## Dihydroorotase (pyrC) in Staphylococcus aureus [Q2FZ74]

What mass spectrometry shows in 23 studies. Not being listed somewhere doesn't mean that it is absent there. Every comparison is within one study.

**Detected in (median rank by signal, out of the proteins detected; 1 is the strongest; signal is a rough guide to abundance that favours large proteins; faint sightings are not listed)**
- cultured cells; rank 220 of 1300 (18 studies, middle half 150 to 350)

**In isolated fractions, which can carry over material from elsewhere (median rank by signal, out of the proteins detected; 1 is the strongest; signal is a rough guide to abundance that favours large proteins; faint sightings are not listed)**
- cultured cells, cell surface; rank 76 of 560 (1 study)
- cultured cells, culture medium; rank 120 of 950 (2 studies, 110 to 130)

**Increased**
- A549 cell infection environment vs TSB medium, in ciprofloxacin-sensitive Staphylococcus aureus (strain NCTC 8325 background): 1.8× (n=3)
- ciprofloxacin-resistant vs ciprofloxacin-sensitive strain, both in TSB medium, in ciprofloxacin-resistant Staphylococcus aureus (strain NCTC 8325 background) vs ciprofloxacin-sensitive Staphylococcus aureus (strain NCTC 8325 background): 2.2× (n=3)
- monensin-resistant mutant 2 vs susceptible parent strain, in Staphylococcus aureus USA300 JE2 strains grown in Mueller-Hinton broth: 1.7× (n=2)
- monensin-resistant mutant 3 vs susceptible parent strain, in Staphylococcus aureus USA300 JE2 strains grown in Mueller-Hinton broth: 1.8× (n=2)
- monensin-resistant mutant 4 vs susceptible parent strain, in Staphylococcus aureus USA300 JE2 strains grown in Mueller-Hinton broth: 1.8× (n=2)
- TiO2 nanotube surface vs plain 3D-printed titanium surface, in Staphylococcus aureus NCTC 8325 bacteria adhered to 3D-printed Ti-6Al-4V ELI surfaces for 8 h: 7.7× (n=3)

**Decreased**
- nanopillar surface NW-850-5 vs smooth titanium control surface, in Staphylococcus aureus Newman cells recovered from titanium discs after 24 h: 1.6× (n=3)
- crizotinib (0.5x MIC, 1 h) vs untreated, in S. aureus Newman cultured in TSB: 1.5× (n=3)
- crizotinib (0.5x MIC, 2 h) vs untreated, in S. aureus Newman cultured in TSB: 2.8× (n=3)
- A549 cell infection environment vs TSB medium, in ciprofloxacin-resistant Staphylococcus aureus (strain NCTC 8325 background): 1.8× (n=3)
- 3.13 µM I16 vs DMSO, exponential phase, in Staphylococcus aureus NCTC 8325 cultures in exponential growth phase: 3.4× (n=3)
- 500 µM 2,2-dipyridyl (6 h) vs untreated, in Staphylococcus aureus USA300 LAC wild-type cells grown in TSB: 3.6× (n=3)
- 6 µM L15 (5 h) vs DMSO, in Staphylococcus aureus USA300 Lac (JE2) cells: 1.8× (n=4)
- growth in milk vs growth on BHI, in Staphylococcus aureus JE2 (MRSA) cultures grown on agar: 7.3× (n=5)
- growth in milk vs growth on bovine serum, in Staphylococcus aureus JE2 (MRSA) cultures grown on agar: 5× (n=5)